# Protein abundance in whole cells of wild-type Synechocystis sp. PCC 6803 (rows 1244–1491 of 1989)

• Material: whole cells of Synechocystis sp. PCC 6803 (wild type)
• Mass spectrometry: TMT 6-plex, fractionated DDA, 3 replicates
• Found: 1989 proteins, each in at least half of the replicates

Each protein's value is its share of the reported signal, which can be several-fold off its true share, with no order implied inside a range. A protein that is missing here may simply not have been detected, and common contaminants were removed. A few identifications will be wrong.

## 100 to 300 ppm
Acetate kinase (ackA); Shikimate kinase (aroK); Glutaredoxin arsenate reductase (arsC); Biotin synthase (bioB); Carbamoyl phosphate synthase small chain (carA); Carboxysome shell protein CcmK3 (ccmK3); Circadian input-output histidine kinase CikA (cikA); Probable cysteine desulfurase (csd); D-alanyl-D-alanine dipeptidase (ddpX); Deoxyribose-phosphate aldolase (deoC); GTPase Era (era); Beta-ketoacyl-[acyl-carrier-protein] synthase III (fabH); Aminomethyltransferase (gcvT); Glutathione hydrolase proenzyme (ggt); Probable lactoylglutathione lyase (gloA); Glycerol-3-phosphate dehydrogenase (glpD); Hydroperoxy fatty acid reductase gpx1 (gpx1); Protoporphyrinogen IX oxidase (hemJ).
Putative serine protease HhoB (hhoB); ATP phosphoribosyltransferase (hisG); Imidazole glycerol phosphate synthase subunit HisH (hisH); Flavodoxin (isiB); 4-diphosphocytidyl-2-C-methyl-D-erythritol kinase (ispE); 2-C-methyl-D-erythritol 2,4-cyclodiphosphate synthase (ispF); Circadian clock oscillator protein KaiB1 (kaiB1); Circadian clock protein KaiB3 (kaiB3); Elongation factor 4 (lepA); Probable signal peptidase I-2 (lepB2); UDP-N-acetylglucosamine 1-carboxyvinyltransferase (murA); Quinolinate synthase (nadA); Probable nicotinate-nucleotide pyrophosphorylase [carboxylating] (nadC); NAD(P)H-quinone oxidoreductase subunit N (ndhN); Na(+)/H(+) antiporter NhaS5 (nhaS5); Endonuclease III (nth); ATP-dependent 6-phosphofructokinase 1 (pfkA1); ATP-dependent 6-phosphofructokinase 2 (pfkA2).
Release factor glutamine methyltransferase (prmC); CyanoQ (psbQ); Aspartate carbamoyltransferase catalytic subunit (pyrB); Dihydroorotate dehydrogenase (quinone) (pyrD); Orotidine 5'-phosphate decarboxylase (pyrF); DNA repair protein RadA (radA); ATP-dependent DNA helicase RecG (recG); Ribosome maturation factor RimM (rimM); DNA-binding dual master transcriptional regulator RpaA (rpaA); Large ribosomal subunit protein bL21 (rplU); Large ribosomal subunit protein bL25 (rplY); DNA-directed RNA polymerase subunit omega (rpoZ); Small ribosomal subunit protein uS15 (rpsO); Response regulator Rre1 (rre1); Protein translocase subunit SecF (secF); Uncharacterized protein sll0005 (sll0005); unknown protein (sll0024); unknown protein (sll0066).
Sll0071 protein (sll0071); unknown protein (sll0085); chorismate mutase (sll0109); Sll0141 protein (sll0141); Putative gluconeogenesis factor (sll0154); periplasmic protein, function unknown (sll0172); bacterioferritin comigratory protein (sll0221); unknown protein (sll0242); unknown protein (sll0281); Sll0318 protein (sll0318); phosphate sensor, two-component sensor histidine kinase (sll0337); unknown protein (sll0394); UPF0754 thylakoid membrane protein sll0412 (sll0412); Sll0456 protein (sll0456); Sll0487 protein (sll0487); Sll0513 protein (sll0513); phosphate-binding protein PstS homolog (sll0540); DNA polymerase III subunit delta (sll0544).
Sll0553 protein (sll0553); Ycf53-like protein (sll0558); Sll0586 protein (sll0586); GDT1-like protein sll0615 (sll0615); putative neutral invertase (sll0626); Uncharacterized transporter sll0640 (sll0640); unknown protein (sll0656); Sll0659 protein (sll0659); Sll0685 protein (sll0685); putative endonuclease (sll0709); unknown protein (sll0710); Sll0737 protein (sll0737); Sll0744 protein (sll0744); Sll0749 protein (sll0749); unknown protein (sll0756); unknown protein (sll0783); Putative amidase (sll0828); neopullulanase (sll0842).
Sll0854 protein (sll0854); unknown protein (sll0914); Sll0933 protein (sll0933); succinyl-CoA synthetase beta chain (sll1023); Sll1025 protein (sll1025); Sll1039 protein (sll1039); Sll1071 protein (sll1071); Sll1072 protein (sll1072); periplasmic substrate-binding protein of a TRAP-type permease that mediates sodium-dependent glutamate transport GtrC (sll1104); 2-hydroxy-6-oxohepta-2,4-dienoate hydrolase (sll1129); unknown protein (sll1239); Sll1252 protein (sll1252); ATP-binding protein of ABC transporter (sll1276); esterase (sll1284); Sll1289 protein (sll1289); unknown protein (sll1365); unknown protein (sll1396); probable glycosyltransferase (sll1457).
Sll1469 protein (sll1469); unknown protein (sll1527); probable glycosyltransferase (sll1534); similar to mutator MutT protein (sll1537); Apocarotenoid-15,15'-oxygenase (sll1541); Sll1542 protein (sll1542); two-component hybrid sensor and regulator (sll1555); unknown protein (sll1563); hypothetical protein (sll1581); Sll1618 protein (sll1618); ABC transporter ATP-binding protein (sll1623); two-component response regulator (sll1624); Sll1634 protein (sll1634); ferripyochelin binding protein (sll1636); hypothetical protein (sll1651); Sll1656 protein (sll1656); Sll1660 protein (sll1660); Sll1693 protein (sll1693).
3-ketoacyl-acyl carrier protein reductase (sll1709); unknown protein (sll1739); Putative quercetin 2,3-dioxygenase sll1773 (sll1773); Sll1897 protein (sll1897); acetyltransferase (sll1900); Sll1911 protein (sll1911); Sll1921 protein (sll1921); cAMP receptor protein sycrp1 homolog (sll1924); Sll2002 protein (sll2002); Sll2015 protein (sll2015); chromosome partitioning protein, ParA family (sll6036); unknown protein (sll7043); unknown protein (sll7078); unknown protein (sll7087); unknown protein (slr0060); Slr0065 protein (slr0065); Slr0110 protein (slr0110); unknown protein (slr0112).
unknown protein (slr0145); ferredoxin, petF-like protein (slr0150); unknown protein (slr0226); Slr0250 protein (slr0250); ATP-binding protein of ABC transporter (slr0251); Slr0287 protein (slr0287); Slr0291 protein (slr0291); two-component response regulator NarL subfamily (slr0312); Uncharacterized RNA pseudouridine synthase slr0361 (slr0361); similar to 7-beta-(4-carbaxybutanamido)cephalosporanic acid acylase (slr0378); unknown protein (slr0386); cysteine desulfurase NifS (slr0387); unknown protein (slr0398); unknown protein (slr0408); unknown protein (slr0569); aluminum resistance protein homolog (slr0580); Slr0594 protein (slr0594); unknown protein (slr0617).
unknown protein (slr0634); unknown protein (slr0668); Slr0686 protein (slr0686); Slr0688 protein (slr0688); Thylakoid-associated protein slr0729 (slr0729); Slr0773 protein (slr0773); competence protein ComM homolog (slr0904); chromosome partitioning protein, ParA family (slr0929); precorrin methylase (slr0969); glucose-1-phosphate cytidylyltransferase (slr0983); dTDP-4-dehydrorhamnose 3,5-epimerase (slr0985); similar to chemotaxis protein CheW (slr1043); probable glycosyltransferase (slr1065); probable glycosyltransferase (slr1077); Slr1081 protein (slr1081); Slr1110 protein (slr1110); Slr1114 protein (slr1114); probable glucosyl transferase (slr1125).
periplasmic protein, function unknown (slr1160); UDP-glucose:tetrahydrobiopterin glucosyltransferase (slr1166); Slr1194 protein (slr1194); Slr1195 protein (slr1195); Slr1203 protein (slr1203); chloroplastic outer envelope membrane protein homolog (slr1227); probable UDP-N-acetyl-D-mannosaminuronic acid transferase (slr1271); Slr1275 protein (slr1275); putative transposase (slr1282); Slr1306 protein (slr1306); Slr1343 protein (slr1343); Slr1378 protein (slr1378); unknown protein (slr1383); Slr1395 protein (slr1395); unknown protein (slr1397); unknown protein (slr1398); periplasmic protein, function unknown (slr1406); Slr1413 protein (slr1413).
Tymocyte protein cThy28kD (slr1468); Slr1503 protein (slr1503); hypothetical protein (slr1519); GTP-binding protein (slr1521); Putative carboxypeptidase slr1534 (slr1534); Slr1535 protein (slr1535); Probable ketoamine kinase slr1563 (slr1563); Slr1570 protein (slr1570); Slr1572 protein (slr1572); chromosome partitioning ATPase, ParA family (slr1597); Slr1600 protein (slr1600); Slr1603 protein (slr1603); Slr1628 protein (slr1628); unknown protein (slr1658); periplasmic protein, function unknown (target gene of sycrp1) (slr1668); two-component response regulator PatA subfamily (slr1693); Slr1702 protein (slr1702); Slr1732 protein (slr1732).
photosystem II 13 kDa protein homolog (slr1739); Slr1752 protein (slr1752); two-component response regulator (slr1760); Ycf54-like protein (slr1780); Thylakoid membrane protein slr1796 (slr1796); unknown protein (slr1865); Uncharacterized protein slr1919 (slr1919); type 4 pilin-like protein (slr1931); Slr1970 protein (slr1970); type 4 pilin-like protein, essential for motility (slr2016); Slr2030 protein (slr2030); putative hydrolase (slr2053); two-component hybrid sensor and regulator (slr2098); Slr2122 protein (slr2122); probable glycosyltransferase (slr5056); two-component hybrid sensor and regulator (slr6001); unknown protein (slr6014); Slr7013 protein (slr7013).
Slr7073 protein (slr7073); Protein SphX (sphX); hypothetical protein (ssl0241); Ssl1046 protein (ssl1046); Ssl3829 protein (ssl3829); putative transposase (ssr1175); Ssr1766 protein (ssr1766); Queuine tRNA-ribosyltransferase (tgt); Bifunctional protein ThiO/ThiG (thiO/thiG); Methylenetetrahydrofolate--tRNA-(uracil-5-)-methyltransferase TrmFO (trmFO); Tryptophan synthase alpha chain (trpA); Indole-3-glycerol phosphate synthase (trpC); Thiol:disulfide interchange protein TxlA homolog (txlA); Urease accessory protein UreD (ureD).